**CHLRE_19g750847v5 – Band 7 domain-containing protein, Chlamydomonas reinhardtii**

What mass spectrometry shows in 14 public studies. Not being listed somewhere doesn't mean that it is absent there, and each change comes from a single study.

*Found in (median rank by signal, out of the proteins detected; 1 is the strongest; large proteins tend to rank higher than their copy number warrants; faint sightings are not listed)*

  cultured cells — rank 1200 of 2700 (12 studies, middle half 860 to 1400)

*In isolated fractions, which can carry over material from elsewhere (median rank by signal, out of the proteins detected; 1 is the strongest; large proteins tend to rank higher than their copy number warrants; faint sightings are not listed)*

  cultured cells, mitochondria — rank 130 of 600 (1 study)
  cultured cells, thylakoid membranes — rank 360 of 1300 (1 study)

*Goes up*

  very low CO2 (24 h) vs high CO2, in wild type, in Chlamydomonas reinhardtii CC-4349 cells grown photoautotrophically: 2-fold (n=6)
  very low CO2 (24 h) vs high CO2, in CP12 deletion mutant, in Chlamydomonas reinhardtii CC-4349 cells grown photoautotrophically: 1.5-fold (n=6)